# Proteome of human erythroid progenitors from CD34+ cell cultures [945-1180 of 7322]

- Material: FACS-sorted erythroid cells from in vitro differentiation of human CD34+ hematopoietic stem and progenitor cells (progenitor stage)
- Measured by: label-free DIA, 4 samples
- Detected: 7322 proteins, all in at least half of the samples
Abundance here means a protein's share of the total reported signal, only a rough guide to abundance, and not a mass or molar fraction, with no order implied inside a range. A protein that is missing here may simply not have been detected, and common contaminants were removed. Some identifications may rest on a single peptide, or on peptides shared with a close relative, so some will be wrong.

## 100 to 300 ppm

| symbol | accession | protein |
| --- | --- | --- |
| ACADM | P11310 | Medium-chain specific acyl-CoA dehydrogenase, mitochondrial |
| ACIN1 | Q9UKV3 | Apoptotic chromatin condensation inducer in the nucleus |
| ACOT7 | O00154 | Cytosolic acyl coenzyme A thioester hydrolase |
| ACSL4 | O60488 | Long-chain-fatty-acid--CoA ligase 4 |
| ACSS1 | Q9NUB1 | Acetyl-coenzyme A synthetase 2-like, mitochondrial |
| AIMP2 | Q13155 | Aminoacyl tRNA synthase complex-interacting multifunctional protein 2 |
| AKR1B1 | P15121 | Aldo-keto reductase family 1 member B1 |
| ALDH18A1 | P54886 | Delta-1-pyrroline-5-carboxylate synthase |
| ANXA4 | P09525 | Annexin A4 |
| ANXA5 | P08758 | Annexin A5 |
| AP1B1 | Q10567 | AP-1 complex subunit beta-1 |
| AP2A1 | O95782 | AP-2 complex subunit alpha-1 |
| AP2A2 | O94973 | AP-2 complex subunit alpha-2 |
| ARF3/ARF1 | P61204 | ADP-ribosylation factor 3 |
| ARHGAP1 | Q07960 | Rho GTPase-activating protein 1 |
| ARHGAP17 | Q68EM7 | Rho GTPase-activating protein 17 |
| ARL6IP5 | O75915 | PRA1 family protein 3 |
| ARL8A | Q96BM9 | ADP-ribosylation factor-like protein 8A |
| ARL8B | Q9NVJ2 | ADP-ribosylation factor-like protein 8B |
| ATP6V0D1 | P61421 | V-type proton ATPase subunit d 1 |
| ATXN2L | Q8WWM7 | Ataxin-2-like protein |
| BAG2 | O95816 | BAG family molecular chaperone regulator 2 |
| BCCIP | Q9P287 | BRCA2 and CDKN1A-interacting protein |
| BTF3L4 | Q96K17 | Transcription factor BTF3 homolog 4 |
| BZW2 | Q9Y6E2 | eIF5-mimic protein 1 |
| CAB39 | Q9Y376 | Calcium-binding protein 39 |
| CACNB1 | Q02641 | Voltage-dependent L-type calcium channel subunit beta-1 |
| CAD | P27708 | Multifunctional protein CAD |
| CBR1 | P16152 | Carbonyl reductase [NADPH] 1 |
| CCDC124 | Q96CT7 | Coiled-coil domain-containing protein 124 |
| CCT6B | Q92526 | T-complex protein 1 subunit zeta-2 |
| CD36 | P16671 | Platelet glycoprotein 4 |
| CD47 | Q08722 | Leukocyte surface antigen CD47 |
| CD59 | P13987 | CD59 glycoprotein |
| CDC5L | Q99459 | Cell division cycle 5-like protein |
| CDV3 | Q9UKY7 | Protein CDV3 homolog |
| CGGBP1 | Q9UFW8 | CGG triplet repeat-binding protein 1 |
| CHMP4B | Q9H444 | Charged multivesicular body protein 4b |
| CHPF | Q8IZ52 | Chondroitin sulfate synthase 2 |
| CISD2 | Q8N5K1 | CDGSH iron-sulfur domain-containing protein 2 |
| CKAP5 | Q14008 | Cytoskeleton-associated protein 5 |
| CNP | P09543 | 2',3'-cyclic-nucleotide 3'-phosphodiesterase |
| COPZ1 | P61923 | Coatomer subunit zeta-1 |
| COTL1 | Q14019 | Coactosin-like protein |
| COX6B1 | P14854 | Cytochrome c oxidase subunit 6B1 |
| CPSF7 | Q8N684 | Cleavage and polyadenylation specificity factor subunit 7 |
| CSNK2B | P67870 | Casein kinase II subunit beta |
| CTNNBL1 | Q8WYA6 | Beta-catenin-like protein 1 |
| CYB5B | O43169 | Cytochrome b5 type B |
| CZIB | Q9NWV4 | CXXC motif containing zinc binding protein |
| DCK | P27707 | Deoxycytidine kinase |
| DCTN2 | Q13561 | Dynactin subunit 2 |
| DCTPP1 | Q9H773 | dCTP pyrophosphatase 1 |
| DDI2 | Q5TDH0 | Protein DDI1 homolog 2 |
| DDX23 | Q9BUQ8 | Probable ATP-dependent RNA helicase DDX23 |
| DDX6 | P26196 | Probable ATP-dependent RNA helicase DDX6 |
| DIAPH1 | O60610 | Protein diaphanous homolog 1 |
| DNAJA2 | O60884 | DnaJ homolog subfamily A member 2 |
| DNAJC7 | Q99615 | DnaJ homolog subfamily C member 7 |
| DNM1L | O00429 | Dynamin-1-like protein |
| DNM2 | P50570 | Dynamin-2 |
| DNMT1 | P26358 | DNA (cytosine-5)-methyltransferase 1 |
| DPM1 | O60762 | Dolichol-phosphate mannosyltransferase subunit 1 |
| DYNC1I2 | Q13409 | Cytoplasmic dynein 1 intermediate chain 2 |
| DYNC1LI1 | Q9Y6G9 | Cytoplasmic dynein 1 light intermediate chain 1 |
| DYNLRB1 | Q9NP97 | Dynein light chain roadblock-type 1 |
| ECHS1 | P30084 | Enoyl-CoA hydratase, mitochondrial |
| ECI1 | P42126 | Enoyl-CoA delta isomerase 1, mitochondrial |
| EEF1E1 | O43324 | Eukaryotic translation elongation factor 1 epsilon-1 |
| EHD1 | Q9H4M9 | EH domain-containing protein 1 |
| EIF5 | P55010 | Eukaryotic translation initiation factor 5 |
| EIF5B | O60841 | Eukaryotic translation initiation factor 5B |
| EMILIN2 | Q9BXX0 | EMILIN-2 |
| ENO2 | P09104 | Gamma-enolase |
| EPS15 | P42566 | Epidermal growth factor receptor substrate 15 |
| EPS15L1 | Q9UBC2 | Epidermal growth factor receptor substrate 15-like 1 |
| ERLIN2 | O94905 | Erlin-2 |
| FAM193A | A0A1B0GVL4 | Isoform of P78312, Protein FAM193A |
| FAM98B | Q52LJ0 | Protein FAM98B |
| FARSA | Q9Y285 | Phenylalanine--tRNA ligase alpha subunit |
| FASTKD2 | Q9NYY8 | FAST kinase domain-containing protein 2, mitochondrial |
| FDXR | P22570 | NADPH:adrenodoxin oxidoreductase, mitochondrial |
| FECH | P22830 | Ferrochelatase, mitochondrial |
| FKBP2 | P26885 | Peptidyl-prolyl cis-trans isomerase FKBP2 |
| FTL | P02792 | Ferritin light chain |
| FXR1 | P51114 | RNA-binding protein FXR1 |
| GLS | O94925 | Glutaminase kidney isoform, mitochondrial |
| GM2A | P17900 | Ganglioside GM2 activator |
| GNB1 | P62873 | Guanine nucleotide-binding protein G(I)/G(S)/G(T) subunit beta-1 |
| GNL3 | Q9BVP2 | Guanine nucleotide-binding protein-like 3 |
| GNS | P15586 | N-acetylglucosamine-6-sulfatase |
| GORASP2 | Q9H8Y8 | Golgi reassembly-stacking protein 2 |
| GPX1 | P07203 | Glutathione peroxidase 1 |
| GPX4 | P36969 | Phospholipid hydroperoxide glutathione peroxidase GPX4 |
| GSS | P48637 | Glutathione synthetase |
| GTPBP4 | Q9BZE4 | GTP-binding protein 4 |
| H1-0 | P07305 | Histone H1.0 |
| HBS1L | Q9Y450 | HBS1-like protein |
| HCFC1 | P51610 | Host cell factor 1 |
| HDLBP | A0A024R4E5 | Isoform of Q00341, High density lipoprotein binding protein (Vigilin), isoform CRA_a |
| HERC2 | O95714 | E3 ubiquitin-protein ligase HERC2 |
| HEXB | P07686 | Beta-hexosaminidase subunit beta |
| HK1 | P19367 | Hexokinase-1 |
| HLA-C | P10321 | HLA class I histocompatibility antigen, C alpha chain |
| HM13 | Q8TCT9 | Signal peptide peptidase |
| HMBS | P08397 | Porphobilinogen deaminase |
| HMGN5 | P82970 | High mobility group nucleosome-binding domain-containing protein 5 |
| HNRNPUL1 | Q9BUJ2 | Heterogeneous nuclear ribonucleoprotein U-like protein 1 |
| HSD17B12 | Q53GQ0 | Very-long-chain 3-oxoacyl-CoA reductase |
| IDE | P14735 | Insulin-degrading enzyme |
| INPP5D | Q92835 | Phosphatidylinositol 3,4,5-trisphosphate 5-phosphatase 1 |
| IQGAP2 | Q13576 | Ras GTPase-activating-like protein IQGAP2 |
| LANCL1 | O43813 | Glutathione S-transferase LANCL1 |
| LETM1 | O95202 | Mitochondrial proton/calcium exchanger protein |
| LGALS3 | P17931 | Galectin-3 |
| LONP1 | K7EKE6 | Isoform of P36776, Lon protease homolog, mitochondrial |
| LRRC47 | Q8N1G4 | Leucine-rich repeat-containing protein 47 |
| LSM4 | Q9Y4Z0 | U6 snRNA-associated Sm-like protein LSm4 |
| LUC7L2 | Q9Y383 | Putative RNA-binding protein Luc7-like 2 |
| LYPLA1 | O75608 | Acyl-protein thioesterase 1 |
| MAP1LC3B2/MAP1LC3B | A6NCE7 | Microtubule-associated protein 1 light chain 3 beta 2 |
| MAP4 | P27816 | Microtubule-associated protein 4 |
| MCTS1 | Q9ULC4 | Malignant T-cell-amplified sequence 1 |
| ME2 | P23368 | NAD-dependent malic enzyme, mitochondrial |
| MICOS10 | Q5TGZ0 | MICOS complex subunit MIC10 |
| MOB1B | Q7L9L4 | MOB kinase activator 1B |
| MPST | P25325 | 3-mercaptopyruvate sulfurtransferase |
| MRTO4 | Q9UKD2 | mRNA turnover protein 4 homolog |
| MTREX | P42285 | Exosome RNA helicase MTR4 |
| MYDGF | Q969H8 | Myeloid-derived growth factor |
| MYH10 | P35580 | Myosin-10 |
| NAA50 | Q9GZZ1 | N-alpha-acetyltransferase 50 |
| NAT10 | Q9H0A0 | RNA cytidine acetyltransferase |
| NCBP1 | Q09161 | Nuclear cap-binding protein subunit 1 |
| NDUFAF2 | Q8N183 | NADH dehydrogenase [ubiquinone] 1 alpha subcomplex assembly factor 2 |
| NDUFB10 | O96000 | NADH dehydrogenase [ubiquinone] 1 beta subcomplex subunit 10 |
| NDUFB11 | Q9NX14 | NADH dehydrogenase [ubiquinone] 1 beta subcomplex subunit 11, mitochondrial |
| NDUFB6 | O95139 | NADH dehydrogenase [ubiquinone] 1 beta subcomplex subunit 6 |
| NDUFS1 | P28331 | NADH-ubiquinone oxidoreductase 75 kDa subunit, mitochondrial |
| NHP2 | Q9NX24 | H/ACA ribonucleoprotein complex subunit 2 |
| NRAS | P01111 | GTPase NRas |
| NSFL1C | Q9UNZ2 | NSFL1 cofactor p47 |
| NSUN2 | Q08J23 | RNA cytosine C(5)-methyltransferase NSUN2 |
| NUDT5 | Q9UKK9 | ADP-sugar pyrophosphatase |
| NUMA1 | Q14980 | Nuclear mitotic apparatus protein 1 |
| NUP107 | P57740 | Nuclear pore complex protein Nup107 |
| OTUB1 | Q96FW1 | Ubiquitin thioesterase OTUB1 |
| OXSR1 | O95747 | Serine/threonine-protein kinase OSR1 |
| PCNP | Q8WW12 | PEST proteolytic signal-containing nuclear protein |
| PDLIM1 | O00151 | PDZ and LIM domain protein 1 |
| PDS5A | Q29RF7 | Sister chromatid cohesion protein PDS5 homolog A |
| PFDN5 | Q99471 | Prefoldin subunit 5 |
| PFDN6 | O15212 | Prefoldin subunit 6 |
| PGM2 | Q96G03 | Phosphopentomutase |
| PHF6 | Q8IWS0 | PHD finger protein 6 |
| PIP4K2A | P48426 | Phosphatidylinositol 5-phosphate 4-kinase type-2 alpha |
| PLIN3 | O60664 | Perilipin-3 |
| PLPBP | O94903 | Pyridoxal phosphate homeostasis protein |
| PML | P29590 | Protein PML |
| PMPCA | Q10713 | Mitochondrial-processing peptidase subunit alpha |
| PPID | Q08752 | Peptidyl-prolyl cis-trans isomerase D |
| PPIH | O43447 | Peptidyl-prolyl cis-trans isomerase H |
| PPM1G | O15355 | Protein phosphatase 1G |
| PPP2CB | P62714 | Serine/threonine-protein phosphatase 2A catalytic subunit beta isoform |
| PRMT5 | O14744 | Protein arginine N-methyltransferase 5 |
| PRPF31 | Q8WWY3 | U4/U6 small nuclear ribonucleoprotein Prp31 |
| PRPF40A | O75400 | Pre-mRNA-processing factor 40 homolog A |
| PRPS2 | P11908 | Ribose-phosphate pyrophosphokinase 2 |
| PSMD9 | O00233 | 26S proteasome non-ATPase regulatory subunit 9 |
| PTPN6 | P29350 | Tyrosine-protein phosphatase non-receptor type 6 |
| RAB18 | Q9NP72 | Ras-related protein Rab-18 |
| RAB2A | P61019 | Ras-related protein Rab-2A |
| RALB | P11234 | Ras-related protein Ral-B |
| RAP2B | P61225 | Ras-related protein Rap-2b |
| RBM4 | Q9BWF3 | RNA-binding protein 4 |
| RECQL5 | O94762 | ATP-dependent DNA helicase Q5 |
| REEP5 | Q00765 | Receptor expression-enhancing protein 5 |
| RFC4 | P35249 | Replication factor C subunit 4 |
| RO60 | P10155 | RNA-binding protein RO60 |
| RPA2 | P15927 | Replication protein A 32 kDa subunit |
| RRM1 | P23921 | Ribonucleoside-diphosphate reductase large subunit |
| RRS1 | Q15050 | Ribosome biogenesis regulatory protein homolog |
| RSBN1L | Q6PCB5 | Lysine-specific demethylase RSBN1L |
| SARS1 | P49591 | Serine--tRNA ligase, cytoplasmic |
| SEC61A1 | P61619 | Protein transport protein Sec61 subunit alpha isoform 1 |
| SEC61B | P60468 | Protein transport protein Sec61 subunit beta |
| SEC62 | Q99442 | Translocation protein SEC62 |
| SEPTIN11 | Q9NVA2 | Septin-11 |
| SF3A2 | Q15428 | Splicing factor 3A subunit 2 |
| SF3B6 | Q9Y3B4 | Splicing factor 3B subunit 6 |
| SGTA | O43765 | Small glutamine-rich tetratricopeptide repeat-containing protein alpha |
| SLC25A10 | F6RGN5 | Isoform of Q9UBX3, Mitochondrial dicarboxylate carrier |
| SMARCA5 | O60264 | SWI/SNF-related matrix-associated actin-dependent regulator of chromatin subfamily A member 5 |
| SMC4 | Q9NTJ3 | Structural maintenance of chromosomes protein 4 |
| SMS | P52788 | Spermine synthase |
| SNRNP40 | Q96DI7 | U5 small nuclear ribonucleoprotein 40 kDa protein |
| SON | P18583 | Protein SON |
| SPTA1 | P02549 | Spectrin alpha chain, erythrocytic 1 |
| SRP54 | P61011 | Signal recognition particle subunit SRP54 |
| SRRM2 | Q9UQ35 | Serine/arginine repetitive matrix protein 2 |
| SRSF11 | Q05519 | Serine/arginine-rich splicing factor 11 |
| SRSF5 | Q13243 | Serine/arginine-rich splicing factor 5 |
| SSR3 | Q9UNL2 | Translocon-associated protein subunit gamma |
| SUCLG1 | P53597 | Succinate--CoA ligase [ADP/GDP-forming] subunit alpha, mitochondrial |
| SUGT1 | Q9Y2Z0 | Protein SGT1 homolog |
| SUMO1 | P63165 | Small ubiquitin-related modifier 1 |
| SYPL1 | Q16563 | Synaptophysin-like protein 1 |
| TCOF1 | Q13428 | Treacle protein |
| TFG | Q92734 | Protein TFG |
| THBS1 | P07996 | Thrombospondin-1 |
| TIMM44 | O43615 | Mitochondrial import inner membrane translocase subunit TIM44 |
| TNFSF13B | Q9Y275 | Tumor necrosis factor ligand superfamily member 13B |
| TOMM20 | Q15388 | Mitochondrial import receptor subunit TOM20 homolog |
| TPR | P12270 | Nucleoprotein TPR |
| TRIR | Q9BQ61 | Telomerase RNA component interacting RNase |
| TRMT10C | Q7L0Y3 | tRNA methyltransferase 10 homolog C |
| TRMT112 | Q9UI30 | Multifunctional methyltransferase subunit TRM112-like protein |
| TSPO | P30536 | Translocator protein |
| TUBB2A | Q13885 | Tubulin beta-2A chain |
| U2AF2 | P26368 | Splicing factor U2AF 65 kDa subunit |
| UBTF | P17480 | Nucleolar transcription factor 1 |
| UBXN1 | Q04323 | UBX domain-containing protein 1 |
| UCHL5 | Q9Y5K5 | Ubiquitin carboxyl-terminal hydrolase isozyme L5 |
| UFM1 | P61960 | Ubiquitin-fold modifier 1 |
| UQCRH | P07919 | Cytochrome b-c1 complex subunit 6, mitochondrial |
| VAMP8 | Q9BV40 | Vesicle-associated membrane protein 8 |
| VARS1 | P26640 | Valine--tRNA ligase |
| VASP | P50552 | Vasodilator-stimulated phosphoprotein |
| VBP1 | P61758 | Prefoldin subunit 3 |
| VCL | P18206 | Vinculin |
| VTA1 | Q9NP79 | Vacuolar protein sorting-associated protein VTA1 homolog |
| WARS1 | P23381 | Tryptophan--tRNA ligase, cytoplasmic |
| XPO1 | O14980 | Exportin-1 |
| ZNF806 | P0C7X5 | Zinc finger protein 806 |
| ZRANB2 | O95218 | Zinc finger Ran-binding domain-containing protein 2 |
| ZRSR2 | Q15696 | U2 small nuclear ribonucleoprotein auxiliary factor 35 kDa subunit-related protein 2 |